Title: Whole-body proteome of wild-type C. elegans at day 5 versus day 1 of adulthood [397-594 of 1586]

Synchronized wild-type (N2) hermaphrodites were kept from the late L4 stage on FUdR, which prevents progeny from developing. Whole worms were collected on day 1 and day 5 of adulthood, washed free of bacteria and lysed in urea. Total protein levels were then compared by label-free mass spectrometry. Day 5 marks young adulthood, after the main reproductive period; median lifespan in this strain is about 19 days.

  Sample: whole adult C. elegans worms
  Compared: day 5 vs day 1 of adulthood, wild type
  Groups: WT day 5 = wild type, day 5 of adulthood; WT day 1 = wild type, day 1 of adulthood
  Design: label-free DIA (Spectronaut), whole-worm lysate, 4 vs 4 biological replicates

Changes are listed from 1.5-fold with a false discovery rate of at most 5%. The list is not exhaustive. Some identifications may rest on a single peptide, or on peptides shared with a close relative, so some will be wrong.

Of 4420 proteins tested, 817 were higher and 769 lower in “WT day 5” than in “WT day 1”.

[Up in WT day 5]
  gpx-1 Glutathione peroxidase 1 [O02621] [2.7×, 4/4 agree]
  clec-87 C-type lectin domain-containing protein 87 [Q9XVS3] [2.7×, 4/4 agree]
  ttr-5 Transthyretin-like protein 5 [Q03575] [2.7×, 4/4 agree]
  hip-1 Hsp-70 Interacting Protein homolog [G5EE04] [2.7×, 4/4 agree]
  skr-7 Skp1-related protein [G5EDY3] [2.7×, 4/4 agree]
  CELE_K02F6.7 Tudor domain-containing protein [O16628] [2.7×, 4/4 agree]
  col-140 COLlagen [Q19813] [2.7×, 4/4 agree]
  pqn-59 Prion-like (glutamine/asparagine-rich) domain bearing protein pqn-59 [O61708] [2.7×, 4/4 agree]
  tth-1 Thymosin beta [O17389] [2.7×, 4/4 agree]
  CELE_T19D12.1 VWFA domain-containing protein [Q22579] [2.7×, 4/4 agree]
  csc-1 Chromosome segregation and cytokinesis defective protein 1 [O45952] [2.7×, 4/4 agree]
  CELE_Y43F4B.9 methylated diphthine methylhydrolase [G5EBG2] [2.7×, 4/4 agree]
  irg-1 Protein irg-1 [O16327] [2.7×, 4/4 agree]
  C44H4.4 Chorein N-terminal domain-containing protein [G5EE16] [2.7×, 4/4 agree]
  gtf-2H5 General transcription and DNA repair factor IIH subunit TFB5 [Q9N390] [2.6×, 4/4 agree]
  hlh-30 Helix-loop-helix protein 30 [H2KZZ2] [2.6×, 4/4 agree]
  C24G6.8 Probable peptidyl-tRNA hydrolase 2 [O76387] [2.6×, 4/4 agree]
  CELE_W05F2.3 Transmembrane protein [Q9TYT8] [2.6×, 4/4 agree]
  skr-10 Skp1-related protein [G5EG39] [2.6×, 4/4 agree]
  cnt-1 Arf-GAP with ANK repeat and PH domain-containing protein cnt-1 [Q9XXH8] [2.6×, 3/3 agree]
  CELE_Y39G10AR.9 WD_REPEATS_REGION domain-containing protein [G4SF15] [2.6×, 4/4 agree]
  CELE_F47G3.4 TIL domain-containing protein [G4S7A1] [2.6×, 4/4 agree]
  C44B7.5 Uncharacterized protein C44B7.5 [Q18594] [2.6×, 4/4 agree]
  CELE_K03H1.7 Ovule protein [Q21196] [2.6×, 4/4 agree]
  glb-17 GLoBin related [D0VWM4] [2.6×, 4/4 agree]
  ttr-16 Transthyretin-like protein 16 [P55955] [2.6×, 4/4 agree]
  CELE_Y62H9A.3 Candidate secreted effector protein [Q9XWT5] [2.6×, 4/4 agree]
  tag-225 Putative metalloproteinase inhibitor tag-225 [Q21265] [2.6×, 4/4 agree]
  sip-1 Stress-induced protein 1 [Q20363] [2.6×, 4/4 agree]
  C31C9.2 D-3-phosphoglycerate dehydrogenase [O17626] [2.6×, 4/4 agree]
  ttr-51 TransThyretin-Related family domain [O62289] [2.6×, 4/4 agree]
  igcm-3 ImmunoGlobulin-like Cell adhesion Molecule family [A7LPD6] [2.6×, 4/4 agree]
  isy-1 Protein isy-1 [Q20716] [2.6×, 4/4 agree]
  hcp-4 CENP-C-like protein HCP-4 [G5EDA3] [2.6×, 4/4 agree]
  ztf-4 Zinc finger putative Transcription Factor family [Q9TZI2] [2.5×, 4/4 agree]
  ugt-29 UDP-GlucuronosylTransferase [H2L0C9] [2.5×, 4/4 agree]
  ZK1320.3 Uncharacterized protein ZK1320.3 [Q09365] [2.5×, 4/4 agree]
  Y73F4A.1 DOMON domain-containing protein Y73F4A.1 [Q9XWC2] [2.5×, 4/4 agree]
  nud-2 Protein nud-2 [O45717] [2.5×, 4/4 agree]
  lfi-1 Lin-5 (Five) Interacting protein [H2L0I3] [2.5×, 4/4 agree]
  nasp-1 Protein NASP homolog 1 [Q17886] [2.5×, 4/4 agree]
  acl-2 Putative 1-acyl-sn-glycerol-3-phosphate acyltransferase acl-2 [Q22267] [2.5×, 4/4 agree]
  pqn-41 Polyglutamine-repeat protein pqn-41 [C7IVR4] [2.5×, 4/4 agree]
  ttr-49 TransThyretin-Related family domain [Q65ZI4] [2.5×, 4/4 agree]
  smg-3 Suppressor with Morphological effect on Genitalia [C2BR97] [2.5×, 4/4 agree]
  CELE_Y69H2.3 Follistatin-like domain-containing protein [L8E6L7] [2.5×, 4/4 agree]
  ddo-3 D-aspartate oxidase 3 [O01739] [2.5×, 4/4 agree]
  vit-2 Vitellogenin-2 [P05690] [2.5×, 4/4 agree]
  asp-4 Aspartic protease 4 [Q21966] [2.5×, 4/4 agree]
  hcp-2 HoloCentric chromosome binding Protein [Q22257] [2.5×, 4/4 agree]
  ubh-2 Ubiquitin carboxyl-terminal hydrolase [Q8MNY0] [2.5×, 4/4 agree]
  lsm-7 LSM Sm-like protein [Q23543] [2.5×, 4/4 agree]
  mans-1 alpha-1,2-Mannosidase [P90787] [2.5×, 4/4 agree]
  lap-2 Putative aminopeptidase W07G4.4 [Q27245] [2.5×, 4/4 agree]
  F09G2.8 Probable phospholipase D F09G2.8 [O17405] [2.5×, 4/4 agree]
  cec-4 Chromo domain-containing protein cec-4 [Q19972] [2.5×, 4/4 agree]
  tost-1 Protein tost-1 [Q18490] [2.5×, 4/4 agree]
  C25A1.1 FAM192A/Fyv6 N-terminal domain-containing protein [O17594] [2.5×, 4/4 agree]
  vit-6 Vitellogenin-6 [P18948] [2.5×, 4/4 agree]
  pgp-6 P-GlycoProtein related [G1K0X0] [2.5×, 4/4 agree]
  T19C3.3 Uncharacterized protein T19C3.3 [Q10009] [2.4×, 4/4 agree]
  trx-4 Thioredoxin [Q9TXY8] [2.4×, 4/4 agree]
  T03F6.3 Glucosamine-6-phosphate deaminase [Q9XVJ2] [2.4×, 4/4 agree]
  col-8 Cuticle collagen 8 [P18833] [2.4×, 4/4 agree]
  CELE_F18H3.4 Lebercilin domain-containing protein [Q19580] [2.4×, 4/4 agree]
  CELE_F17E9.4 TransThyretin-Related family domain [O61522] [2.4×, 4/4 agree]
  C33G8.4 Inhibitor_I29 domain-containing protein [Q18399] [2.4×, 4/4 agree]
  smo-1 Small ubiquitin-related modifier [P55853] [2.4×, 4/4 agree]
  CELE_T21H3.1 Fungal lipase-type domain-containing protein [H2KZV5] [2.4×, 4/4 agree]
  CELE_T04C12.11 LITAF domain-containing protein [F5GUG4] [2.4×, 2/2 agree]
  C07H6.2 E3 ubiquitin-protein ligase PPP1R11 [Q95YE7] [2.4×, 4/4 agree]
  nos-3 NanOS related [O18218] [2.4×, 4/4 agree]
  CELE_Y37H2A.14 Transmembrane protein [A5PEY0] [2.4×, 4/4 agree]
  cpi-2 Cystatin cpi-2 [G5ECM9] [2.4×, 4/4 agree]
  flp-28 FMRF-Like Peptide [Q7YWT6] [2.4×, 3/3 agree]
  dpy-30 Dosage compensation protein dpy-30 [Q10661] [2.4×, 4/4 agree]
  unc-108 Ras-related protein Rab-2 [O01577] [2.4×, 4/4 agree]
  rict-1 RICTOR_N domain-containing protein [G5EFN2] [2.4×, 4/4 agree]
  CELE_Y37D8A.3 Abnormal cell migration protein 18-like fibronectin type I domain-containing protein [Q9XWV1] [2.4×, 4/4 agree]
  T28D9.1 Uncharacterized protein T28D9.1 [Q10020] [2.4×, 4/4 agree]
  sid-5 Systemic RNA interference defective protein 5 [Q19443] [2.4×, 4/4 agree]
  szy-20 Suppressor of zyg-1 protein 20 [G5EGU9] [2.4×, 4/4 agree]
  rop-1 RNA-binding protein RO60 [Q27274] [2.4×, 4/4 agree]
  CELE_ZK418.5 BOS complex subunit TMEM147 [Q23483] [2.4×, 4/4 agree]
  ugt-46 Putative UDP-glucuronosyltransferase ugt-46 [Q10941] [2.4×, 4/4 agree]
  nlp-47 Neuropeptide-Like Protein [O76722] [2.4×, 4/4 agree]
  CELE_Y57G11B.5 DUF19 domain-containing protein [O18224] [2.4×, 4/4 agree]
  CELE_F18A1.7 Chondroitin proteoglycan 4 domain-containing protein [Q19536] [2.4×, 4/4 agree]
  dut-1 DeoxyUTPase [G5EET2] [2.4×, 4/4 agree]
  CELE_F42A10.6 MD-2-related lipid-recognition domain-containing protein [Q20311] [2.4×, 4/4 agree]
  sod-2 Superoxide dismutase [Mn] 1, mitochondrial [P31161] [2.4×, 4/4 agree]
  CELE_F42A10.5 Protein CDV3 homolog [Q20310] [2.3×, 4/4 agree]
  F13E6.1 Uncharacterized protein F13E6.1 [P55326] [2.3×, 4/4 agree]
  gyf-1 GYF domain-containing protein gyf-1 [Q09237] [2.3×, 4/4 agree]
  C08E8.4 NADAR domain-containing protein [G5EFJ3] [2.3×, 4/4 agree]
  clec-88 C-type lectin domain-containing protein 88 [Q86NG3] [2.3×, 4/4 agree]
  B0035.13 Fungal lipase-type domain-containing protein [Q17437] [2.3×, 4/4 agree]
  CELE_F19F10.9 SNU (Yeast Small NUclear ribonucleoprotein associated) homolog [O01524] [2.3×, 4/4 agree]
  lec-8 Probable galaptin lec-8 [Q09610] [2.3×, 4/4 agree]

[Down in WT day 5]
  pmp-2 Peroxisomal Membrane Protein related [Q18598] [2.7×, 4/4 agree]
  C01F1.1 Transcription initiation factor IIF subunit alpha [Q17558] [2.7×, 4/4 agree]
  pno-1 RNA-binding protein pno-1 [O18216] [2.7×, 4/4 agree]
  ver-3 Tyrosine-protein kinase receptor ver-3 [Q21038] [2.7×, 4/4 agree]
  ZK1098.4 Translation initiation factor eIF2B subunit alpha [P34604] [2.7×, 4/4 agree]
  mma-1 Leucine-rich PPR motif-containing protein, mitochondrial [Q17974] [2.7×, 4/4 agree]
  phy-2 Prolyl 4-hydroxylase subunit alpha-2 [Q20065] [2.7×, 4/4 agree]
  rpl-22 Large ribosomal subunit protein eL22 [P52819] [2.6×, 4/4 agree]
  CELE_Y37E3.8 Large ribosomal subunit protein uL15 [Q9BKU5] [2.6×, 4/4 agree]
  rps-8 Small ribosomal subunit protein eS8 [P48156] [2.6×, 4/4 agree]
  rpl-7A Large ribosomal subunit protein eL8 [Q966C6] [2.6×, 4/4 agree]
  mrps-34 Mitochondrial Ribosomal Protein, Small [Q21601] [2.6×, 4/4 agree]
  cyk-7 Cytokinesis defective protein 7 [P34325] [2.6×, 4/4 agree]
  R53.4 Putative ATP synthase subunit f, mitochondrial [Q22021] [2.6×, 4/4 agree]
  B0495.7 Putative endoplasmic reticulum metallopeptidase 1-A [Q09216] [2.6×, 4/4 agree]
  nst-1 Guanine nucleotide-binding protein-like 3 homolog [Q21086] [2.6×, 4/4 agree]
  ifd-2 Intermediate filament protein ifd-2 [Q19782] [2.6×, 4/4 agree]
  ugt-58 Putative UDP-glucuronosyltransferase ugt-58 [Q20086] [2.6×, 4/4 agree]
  rpl-11.1 Large ribosomal subunit protein uL5A [Q94300] [2.6×, 4/4 agree]
  CELE_D2023.6 ABC1 atypical kinase-like domain-containing protein [O17735] [2.6×, 4/4 agree]
  his-71/his-72 Histone H3.3 type 1 [Q10453] [2.6×, 4/4 agree]
  aqp-4 AQuaPorin or aquaglyceroporin related [G5EEK0] [2.6×, 4/4 agree]
  CELE_F42A10.7 MD-2-related lipid-recognition domain-containing protein [Q20312] [2.6×, 4/4 agree]
  set-29 SET (Trithorax/polycomb) domain containing [Q9BPP1] [2.6×, 4/4 agree]
  nduf-7 Probable NADH dehydrogenase [ubiquinone] iron-sulfur protein 7, mitochondrial [Q94360] [2.6×, 4/4 agree]
  CELE_K09H11.1 Acyl-CoA dehydrogenase family member 11 [O01590] [2.6×, 4/4 agree]
  smz-1 Sperm Meiosis PDZ domain containing proteins [Q18167] [2.6×, 3/3 agree]
  CELE_Y53G8AL.2 NADH dehydrogenase [ubiquinone] 1 alpha subcomplex subunit 9, mitochondrial [Q9N3H3] [2.6×, 4/4 agree]
  acl-7 ACyLtransferase-like [G5EFP8] [2.6×, 3/3 agree]
  alh-13 Probable delta-1-pyrroline-5-carboxylate synthase [P54889] [2.6×, 4/4 agree]
  rps-19 Small ribosomal subunit protein eS19 [O18650] [2.6×, 4/4 agree]
  rpl-13A Large ribosomal subunit protein uL13 [Q27389] [2.6×, 4/4 agree]
  csq-1 Calsequestrin [Q20203] [2.6×, 4/4 agree]
  hxk-2 Phosphotransferase [Q9XU15] [2.6×, 4/4 agree]
  C46G7.2 Uncharacterized protein [O02141] [2.5×, 4/4 agree]
  CELE_T10B5.3 Small-subunit processome Utp12 domain-containing protein [O76407] [2.5×, 4/4 agree]
  gcst-1 Aminomethyltransferase [Q22968] [2.5×, 4/4 agree]
  idhg-1 Isocitrate dehydrogenase [Q20049] [2.5×, 4/4 agree]
  C18A3.3 Probable rRNA-processing protein EBP2 homolog [Q09958] [2.5×, 4/4 agree]
  fat-4 Delta(5) fatty acid desaturase fat-4 [G5EG11] [2.5×, 4/4 agree]
  pbo-1 EF-hand domain-containing protein [Q9N2Y1] [2.5×, 4/4 agree]
  CELE_F56A11.5 MOSC domain-containing protein [O44517] [2.5×, 4/4 agree]
  CELE_F31D4.9 NADH dehydrogenase [ubiquinone] 1 alpha subcomplex subunit 1 [Q9U3H4] [2.5×, 4/4 agree]
  Y39B6A.34 COA8 family protein Y39B6A.34, mitochondrial [Q8MYM9] [2.5×, 2/2 agree]
  pat-2 Integrin alpha pat-2 [P34446] [2.5×, 4/4 agree]
  CELE_F17E9.5 DUF7087 domain-containing protein [O61521] [2.5×, 4/4 agree]
  CELE_F41E7.9 RING-type domain-containing protein [G5EEQ1] [2.5×, 3/3 agree]
  CELE_F44E5.1 ATP synthase subunit e, mitochondrial [Q9XU97] [2.5×, 4/4 agree]
  CELE_F25B4.8 CENP-V/GFA domain-containing protein [Q8MNR9] [2.5×, 3/3 agree]
  dod-19 Downstream Of DAF-16 (Regulated by DAF-16) [O61874] [2.5×, 4/4 agree]
  rps-2 Small ribosomal subunit protein uS5 [P51403] [2.5×, 4/4 agree]
  CELE_F53F4.16 Uncharacterized protein [Q6BES8] [2.5×, 4/4 agree]
  CELE_F55F8.2 ATP-dependent RNA helicase [P91340] [2.5×, 4/4 agree]
  ubr-4 UBR E3 ubiquitin ligase homolog [A0A0S4XR36] [2.5×, 4/4 agree]
  rpl-26 Large ribosomal subunit protein uL24 [Q19869] [2.5×, 4/4 agree]
  CELE_F48G7.5 ShKT domain-containing protein [O44585] [2.5×, 2/2 agree]
  mrpl-11 Large ribosomal subunit protein uL11m [P34264] [2.5×, 4/4 agree]
  rpl-35 Large ribosomal subunit protein uL29 [P34662] [2.5×, 4/4 agree]
  CELE_H06I04.3 Putative rRNA methyltransferase [Q5CCJ2] [2.4×, 4/4 agree]
  egl-27 Uncharacterized protein [A0A0K3AQW8] [2.4×, 4/4 agree]
  ech-2 Enoyl-CoA Hydratase [D1MN80] [2.4×, 4/4 agree]
  C39B5.5 Cystatin [C2BR91] [2.4×, 4/4 agree]
  cra-1 N-terminal acetyltransferase B complex subunit NAA25 homolog [Q21986] [2.4×, 4/4 agree]
  mrps-18C Large ribosomal subunit protein uL3m [P49404] [2.4×, 4/4 agree]
  rps-26 Small ribosomal subunit protein eS26 [O45499] [2.4×, 4/4 agree]
  ucr-11 Ubiquinol-Cytochrome c oxidoReductase complex [Q8MXI1] [2.4×, 4/4 agree]
  rpl-21 Large ribosomal subunit protein eL21 [P34334] [2.4×, 4/4 agree]
  ubc-14 UBiquitin Conjugating enzyme [Q9U1Q1] [2.4×, 4/4 agree]
  C01B10.11 DUF7596 domain-containing protein [Q3Y3Z9] [2.4×, 4/4 agree]
  suca-1 Succinate--CoA ligase [ADP-forming] subunit beta, mitochondrial [P53588] [2.4×, 4/4 agree]
  snf-11 Transporter [G5EF43] [2.4×, 2/2 agree]
  C44C10.9 CX domain-containing protein [A4UVK2] [2.4×, 4/4 agree]
  rpl-32 Ribosomal Protein, Large subunit [B7WN95] [2.4×, 4/4 agree]
  rpl-24 Large ribosomal subunit protein eL24 [O01868] [2.4×, 4/4 agree]
  CELE_Y50D4B.4 PAW domain-containing protein [A0A0K3ASH9] [2.4×, 4/4 agree]
  pgp-9 P-GlycoProtein related [G5EG58] [2.4×, 4/4 agree]
  C26G2.2 Hyphal_reg_CWP domain-containing protein [A0A1N7SYU2] [2.4×, 4/4 agree]
  rpl-6 Large ribosomal subunit protein eL6 [P47991] [2.4×, 4/4 agree]
  dnj-11 DNaJ domain (Prokaryotic heat shock protein) [Q94216] [2.4×, 4/4 agree]
  CELE_T23H2.3 Transcription termination factor 2 [P91494] [2.4×, 3/3 agree]
  CELE_Y71H2AM.4 NADH dehydrogenase [ubiquinone] 1 subunit C2 [Q9BL33] [2.4×, 4/4 agree]
  rps-15 Small ribosomal subunit protein uS19 [Q9XVP0] [2.4×, 4/4 agree]
  rpb-10 DNA-directed RNA polymerases I, II, and III subunit RPABC5 [Q9GR61] [2.4×, 3/3 agree]
  CELE_ZC416.6 Peptidase M1 leukotriene A4 hydrolase/aminopeptidase C-terminal domain-containing protein [O44183] [2.4×, 4/4 agree]
  acs-2 Fatty Acid CoA Synthetase family [O18693] [2.3×, 4/4 agree]
  ymel-1 ATP-dependent zinc metalloprotease YME1 homolog [P54813] [2.3×, 4/4 agree]
  rsp-2 Probable splicing factor, arginine/serine-rich 2 [Q23120] [2.3×, 4/4 agree]
  F26E4.3 Uncharacterized peptidase C1-like protein F26E4.3 [P90850] [2.3×, 4/4 agree]
  spp-5 SaPosin-like Protein family [Q86FL8] [2.3×, 4/4 agree]
  rps-3A Small ribosomal subunit protein eS1 [P48154] [2.3×, 4/4 agree]
  him-3 High Incidence of Males (Increased X chromosome loss) [G5EBG0] [2.3×, 3/3 agree]
  C18B2.3 Uncharacterized protein [Q18074] [2.3×, 4/4 agree]
  eif-1.a Eukaryotic Initiation Factor [Q9TXU7] [2.3×, 4/4 agree]
  rpl-27 Large ribosomal subunit protein eL27 [P91914] [2.3×, 4/4 agree]
  ama-1 DNA-directed RNA polymerase II subunit RPB1 [P16356] [2.3×, 4/4 agree]
  gln-2 Probable glutamine synthetase [P34497] [2.3×, 4/4 agree]
  C06H2.2 Phosphatidylcholine transfer protein [Q17764] [2.3×, 3/3 agree]
  pamn-1 Probable peptidyl-glycine alpha-amidating monooxygenase pamn-1 [P83388] [2.3×, 3/3 agree]
  hach-1 3-hydroxyisobutyryl-CoA hydrolase, mitochondrial [Q19278] [2.3×, 4/4 agree]